Phosphosite changes after 45 min BDNF stimulation of TrkB-expressing human SH-SY5Y neuroblastoma cells

TrkB-expressing human SH-SY5Y neuroblastoma cells were stimulated with BDNF, the TrkB ligand, for 45 minutes and compared with unstimulated cells. TrkB activation engages the Ras–MEK–ERK, PI3K–AKT and PLCγ pathways. Phosphopeptides were enriched before label-free mass spectrometry.

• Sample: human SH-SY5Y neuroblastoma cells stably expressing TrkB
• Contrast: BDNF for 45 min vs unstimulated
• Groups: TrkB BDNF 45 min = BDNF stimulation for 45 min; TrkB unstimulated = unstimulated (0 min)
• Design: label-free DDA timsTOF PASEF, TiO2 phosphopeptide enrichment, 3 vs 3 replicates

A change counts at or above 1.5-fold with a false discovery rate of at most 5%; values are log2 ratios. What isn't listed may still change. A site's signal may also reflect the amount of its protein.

Of 1954 phosphorylation sites compared, 23 were higher and none lower in “TrkB BDNF 45 min” than in “TrkB unstimulated”.

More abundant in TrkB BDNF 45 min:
Nucleoprotein TPR (TPR S2155) [P12270]: +3.5, 3/3 agree, q=0.002; Palladin (PALLD S893) [Q8WX93]: +3.3, 3/3 agree, q=0.007; DNA fragmentation factor subunit alpha (DFFA S28) [O00273]: +2.5, 3/3 agree, q=0.009; GRB2-associated-binding protein 2 (GAB2 S543) [Q9UQC2]: +2.3, 3/3 agree, q=0.02; ATPase MORC2 (MORC2 S739 and/or S743) [Q9Y6X9]: +2.3, 3/3 agree, q=0.02; Protein polybromo-1 (PBRM1 S39) [Q86U86]: +2.1, 3/3 agree, q=0.007; Protein phosphatase 1 regulatory subunit 12A (PPP1R12A S507) [O14974]: +2.1, 3/3 agree, q=0.02; Nuclear cap-binding protein subunit 1 (NCBP1 S22) [Q09161]: +1.9, 3/3 agree, q=0.007; Apoptotic chromatin condensation inducer in the nucleus (ACIN1 S710) [Q9UKV3]: +1.8, 3/3 agree, q=0.04; Ashwin (C2orf49 S193) [Q9BVC5]: +1.8, 3/3 agree, q=0.009; Zinc finger protein 106 (ZNF106 S937) [Q9H2Y7]: +1.7, 3/3 agree, q=0.04; Stathmin (STMN1 S25) [P16949]: +1.6, 3/3 agree, q=0.02; Transcription intermediary factor 1-beta (TRIM28 S473) [Q13263]: +1.6, 3/3 agree, q=0.04; Death-inducer obliterator 1 (DIDO1 S1456) [Q9BTC0]: +1.6, 3/3 agree, q=0.02; Trans-acting T-cell-specific transcription factor GATA-3 (GATA3 S115) [P23771]: +1.5, 3/3 agree, q=0.02; Ribonuclease P protein subunit p30 (RPP30 S251) [P78346]: +1.4, 3/3 agree, q=0.02; Acidic leucine-rich nuclear phosphoprotein 32 family member A (ANP32A S17) [P39687]: +1.4, 3/3 agree, q=0.05; Zinc finger CCHC domain-containing protein 24 (ZCCHC24 S65) [Q8N2G6]: +1.4, 3/3 agree, q=0.02; Unconventional prefoldin RPB5 interactor 1 (URI1 S372) [O94763]: +1.3, 3/3 agree, q=0.02; Centrosomal protein of 170 kDa (CEP170 S466) [Q5SW79]: +1.2, 3/3 agree, q=0.05; Small glutamine-rich tetratricopeptide repeat-containing protein alpha (SGTA S305) [O43765]: +1.2, 3/3 agree, q=0.02; RNA-binding protein 34 (RBM34 S14) [P42696]: +1.2, 3/3 agree, q=0.02; Hepatoma-derived growth factor-related protein 2 (HDGFL2 S454) [Q7Z4V5]: +1.1, 3/3 agree, q=0.04.

TPR S2155 and PALLD S893 rise the most. STMN1 S25, a proline-directed MAPK site on the microtubule regulator stathmin, also increases. By 45 minutes many nuclear proteins carry added phosphorylation, including PBRM1, TRIM28, MORC2 and DIDO1.